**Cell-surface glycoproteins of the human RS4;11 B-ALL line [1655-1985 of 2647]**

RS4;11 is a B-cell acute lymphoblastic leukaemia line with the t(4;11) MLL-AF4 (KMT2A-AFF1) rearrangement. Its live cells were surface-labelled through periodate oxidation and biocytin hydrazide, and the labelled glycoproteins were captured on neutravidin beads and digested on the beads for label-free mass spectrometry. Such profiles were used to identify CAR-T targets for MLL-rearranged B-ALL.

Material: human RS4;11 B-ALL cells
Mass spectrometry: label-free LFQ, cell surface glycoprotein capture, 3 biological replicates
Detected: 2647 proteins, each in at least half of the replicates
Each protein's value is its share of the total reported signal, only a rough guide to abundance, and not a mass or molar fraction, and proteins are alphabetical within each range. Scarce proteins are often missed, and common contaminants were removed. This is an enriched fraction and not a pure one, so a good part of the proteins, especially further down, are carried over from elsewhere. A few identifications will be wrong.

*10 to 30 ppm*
ABCB7
ABHD12
ABI1
ACSL4
ACSS1
ADGRG1
AHCYL1/AHCYL2
AKAP17A
AKR1B1
ALDH1L2
ALDH4A1
ALDH5A1
ALG1
ALG10B/ALG10
ANXA7
AP1G1
APOBEC3C
APOOL
APP
AQR
ASMTL
ATP6AP1
ATP6V1A
AURKAIP1
BCAT1
BCKDHB
BMS1
BOP1
BRIX1
BTN3A1
BZW1
BZW2
C1orf159
C2CD5
CAPRIN1
CAPZA2
CARM1
CBX4
CD300A
CDC23
CDIPT
CDK11B/CDK11A
CDK2
CDK6
CHD3
CHID1
CISD2
CLEC11A
CLEC2D
CLINT1
CLN6
CLPTM1
COPE
COPS2
COQ8A
CORO1B
CPOX
CPSF2
CRTAP
CSDE1
CTPS2
CUL1
DCAF1
DDR1
DDX31
DDX56
DGLUCY
DHX37
DIAPH1
DIP2B
DNAJC10
DNAJC3
DNM1L
DOCK11
DOCK8
DPF2
DUT
EBP
EED
EEF1E1
EHMT2
EIF2AK2
EIF2B1
EIF2B2
EIF2B5
EIF2S1
EIF4G1
EIF6
ELOB
EPHA2
ERBIN
ERGIC3
EWSR1
EZR
FADS1
FAM111B
FAS
FCF1
FDXR
FGFRL1
FUBP3
GALNT7
GATAD2A
GK/GK3
GLRX5
GMDS
GMFG
GPR180
GSPT1
GTF3C5
HAT1
HBEGF
HEXA
HIGD1A
HLTF
HSPA13
IGHD
IKZF2
IL27RA
INTS1
INTS2
INTS5
IPO11
IPO4
IPO9
IQGAP2
IRF4
ITGA9
ITM2B
ITM2C
ITPA
JAM2
KDELR2
KDM2A
KIF5B
LCLAT1
LIG1
LMBRD1
LMF2
LYPLA2
MACROH2A2
MAN1A2
MAN1B1
MAN2A1
MAP4
MAPRE2
MAZ
MBNL1/MBNL2
METTL13
MFAP3
MGAT1
MIA3
MICOS13
MKRN2
MMTAG2
MPP1
MRPL17
MRPL18
MRPL20
MRPL27
MRPS10
MRPS11
MRPS14
MRPS26
MT-ATP8
MT-CO1
MT-ND4
MTG1
MTOR
MYCBP2
NADK2
NDUFA2
NDUFB3
NDUFB7
NEK9
NFXL1
NIFK
NOB1
NOL11
NOP10
NSUN4
NSUN5
NTPCR
NTRK1
NUDC
NUP50
NXF1
ORAI3
OSGEP
OXA1L
OXSR1
PCYOX1
PHF5A
PI4KA
PIGU
PIK3CD
PIK3R1
PLAA
PLPP1
PLXDC2
POLDIP2
POLR1B
POLR1C
POLR1E
POLR2C
POLR2H
POR
PPA2
PPM1F
PRORP
PRPF38A
PRPF38B
PRPS2
PRPSAP2
PSMA4
PSMA6
PSMD12
PSMD4
PSPC1
PTCD2
PTGER4
PTPMT1
PTPN11
PTPRD
PTRH2
PUS1
RAB13
RAB35
RAB3GAP1
RAB3GAP2
RAB8A
RAD50
RANGAP1
RAP2B
RCL1
RELT
REPIN1
RER1
RFT1
RNF2
RNH1
RPF2
RPP30
RPS21
RRM1
RRM2
RTF1
RTN4RL2
RTRAF
S100A9
SAE1
SARNP
SCAF11
SCAF4
SCO1
SDF2L1
SEC22B
SEC24C
SEC31A
SEC61B
SEMA4A
SENP1
SEPTIN1
SEPTIN2
SEPTIN6
SF1
SF3B5
SIGIRR
SKIC3
SLC25A40
SLC29A2
SLC30A7
SLC43A2
SLC9A6
SLIRP
SMARCA2
SMARCE1
SMC5
SNTB1
SNW1
SORL1
SPTLC2
SQSTM1
SREK1
SRSF10
SSBP1
STIM2
STRAP
STX4
SUPT6H
SUSD3
SUZ12
SYMPK
TAF15
TAGLN2
TBC1D5
TBL1XR1
TFB2M
TFIP11
THEM6
THOC1
TIMM29
TMEM126A
TMEM167A
TMEM209
TPM3
TRNT1
TRPM2
TRPM4
TSFM
TST
TUBA4A
UCK2
UQCR10
UQCRQ
USP36
VPS13A
WASHC4
WDR43
WIZ
YME1L1
ZAP70
ZCCHC8
ZDHHC5
ZMYM2
ZNF148
ZNF280C
ZNF362
ZNF48
ZNF638
ZNF813